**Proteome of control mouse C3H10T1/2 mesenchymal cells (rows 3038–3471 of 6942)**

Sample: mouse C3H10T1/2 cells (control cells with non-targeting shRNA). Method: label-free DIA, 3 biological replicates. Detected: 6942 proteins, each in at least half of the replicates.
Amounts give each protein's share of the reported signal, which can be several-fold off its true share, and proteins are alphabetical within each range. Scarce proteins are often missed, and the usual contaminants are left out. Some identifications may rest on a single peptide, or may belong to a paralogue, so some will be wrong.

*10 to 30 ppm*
Aaas
Aak1
Aars2
Abcb10
Abcb1b
Abcd1
Abhd12
Abhd16a
Acot8
Add1
Adgb
Afap1
Agpat4
Ak6
Akt1
Alg2
Angptl2
Ankle2
Ankrd28
Anpep
Ap1g2
Arfgef1
Arfgef2/Arfgef1
Arhgap22
Arhgap35
Arid1a
Arid1b
Ark2n
Armc8
Atad2
Atg5
Aurkb
Bag5
Bckdha
Bckdk
Bclaf1
Bloc1s1
Bloc1s5
Bnip2
Bpnt2
Brca1
C1galt1
Calm1/Calm2/Calm3
Card19
Casp9
Cavin3
Cd14
Cdc42ep1
Cdc45
Cdk5rap3
Cfap36
Chchd6
Chd8
Chmp7
Ciao3/Narf
Ckap2
Cnot8
Cog4
Col12a1
Commd1
Comtd1
Cpd
Csad
Cstf2t
Cth
D17h6s53e
Dcaf5
Dcun1d1
Ddah2
Ddi2
Ddx31
Ddx41
Ddx49
Dennd4c
Dgcr8
Dhps
Dido1
Dimt1
Dnajb6
Dph2
Dpy19l2/Dpy19l1
Drap1
Dync1i2
Dynlt1
E2f4
Echdc1
Eed
Egfr
Ehbp1l1
Eif1ad
Eif2b1
Eif4enif1
Emb
Eml4
Epb41l1
Epn1
Erlec1
Etv6
Exoc5
Exoc6b
Exoc8
Exog
Exosc1
Exosc2
Exosc5
Ext2
Extl3
Faf1
Fam107b
Fam20b
Fbxl15
Fbxo4
Fech
Filip1l
Fkbp8
Flot2
Fry
Fto
Fzd7
Galnt1
Gatad2a
Gch1
Gfer
Gins2
Gins3
Git1
Gk/Gk2
Gkap1
Gnpda2
Gorasp2
Gosr1
Gpalpp1
Gpr137b
Gpr39
Gramd4
Gtf3c5
Gtpbp6
Gusb
Hacd2
Haus4
Hdac3
Hdac6
Hdgfl2
Heatr5b
Helz
Hic2
Hip1
Hkdc1
Hmga1
Hpf1
Hsdl1
Hypk
Ifi35
Ints1
Ints12
Ints4
Ints6
Ints9
Ipo13
Irf2bp1
Irgq
Ist1
Itgb5
Itpk1
Junb
Kif16b
Kif1c
Kif21a
Kif22
Kif3b
Kirrel1
Klc2/Klc4
Klhl9
Kri1
Ldah
Ldb1
Lgals8
Lig3
Lipe
Loxl3
Lpcat1
Lrrc57
Lrrk2
Lsm4
Lzic
Maged1
Man2c1
Map1lc3b
Map2k3
Map2k4
Map2k6
Max
Mbnl2
Mccc1
Mcts2
Mdc1
Mdp1
Meaf6
Med1
Med18
Med20
Med23
Med4
Mettl16
Mfsd10
Mgat2
Mgp
Mindy1
Minpp1
Mkrn2
Mlf2
Mmut
Mocs3
Morc2a
Morf4l2
Mospd2
Mrpl14
Mrpl24
Mrpl48
Mrpl50
Mrps18c
Mrps26
Mt-Cyb
Mta3
Mtarc2
Mtfr1l
Mtor
Mtr
Mxra7
Myd88
Myo3b
Myo9b
Naa16
Naa25
Napg
Ncam1
Ncor1/Ncor2
Ndc80
Ndufa6
Ndufaf2
Ndufaf5
Ndufaf7
Ndufb11
Ndufb2
Ndufb9
Necap2
Nectin2
Nedd1
Nelfcd
Nf1
Nfkbib
Nfs1
Nkrf
Noc3l
Nol8
Nom1
Nop16
Nosip
Nr2f2/Nr2f1
Nt5dc3
Nudt19
Nwd2
Ogfod1
Orc2
Osbpl1a
Osbpl2
P3h1
Pank1
Parva
Pbrm1
Pcbp4
Pdcd2
Pdgfrb
Pdk2
Pdss2
Pebp4
Pex14
Pex16
Pgm3
Phf8/Phf2
Phldb1
Pi4k2a
Pkd2
Pklr
Pkn1
Pld3
Plekhf2
Pmm1
Pold3
Poldip3
Polr2m
Polr3f
Polrmt
Ppan
Ppcs
Ppfia3/Ppfia2
Pphln1
Ppil2
Ppil3
Ppp1r12b
Ppp1r21
Ppp2r1b
Ppp2r5e
Ppp4r2
Prmt7
Prmt9
Prrc2b
Psmf1
Pter
Ptpn12
Ptrhd1
Ptx3
Q8C3W1, Uncharacterized protein C1orf198 homolog
Q91V76, Ester hydrolase C11orf54 homolog
Qtrt2
Rab12
Rab13
Rab3ip
Racgap1
Rad21
Rad9a
Ramac
Rasa4
Rbm19
Rbm34
Rbm7
Rdh14
Recql
Renbp
Reps1
Rhbdd3
Ric8a/Ric8b
Rnaset2a/Rnaset2b
Rnf20
RO60
Rp2
Rpf1
Rprd1a
Rrp8
Rsrc2
Runx2
Saal1
Samd4a
Sbno2/Sbno1
Scrn3
Sdf2
Shc1
Shcbp1
Shoc2
Slc25a17
Slc35b1
Slc44a2
Slc5a3
Slfn9
Smg9
Smpd2
Sms
Smyd2
Snx4
Snx7
Spc24
Specc1l
Spryd7
Srgap2/Srgap1
Srsf6/Srsf4
Ssbp1
Ssh3
Stk39
Stn1
Stx12
Suclg1
Suds3
Sun1
Surf1
Svil
Sympk
Tacc1
Taf9/Taf9b
Tamm41
Tango2
Tapt1
Tars2
Tbc1d10a
Tbc1d5
Tbk1
Tcf20
Tead1/Tead2/Tead3/…
Thtpa
Timm29
Timm9
Timp1
Tkfc
Tmem119
Tmem160
Tmlhe
Tomm20
Trex1
Trmt112
Trmt1l
Tsen34
Tspan6
Ubap2l
Ube2q2
Ufc1
Unc45a
Uri1
Usp10
Utp25
Utp6
Vac14
Vma21
Vps11
Vps13c
Vps28
Vps33a
Vps45
Wdfy1
Wdr44
Wdr45
Wdr82
Wdr89
Wls
Xrcc6
Xrn1
Yif1a
Yipf1
Yipf5
Yme1l1
Yy1
Zc3h14
Zdhhc13
Znf638
Zng1
Zswim8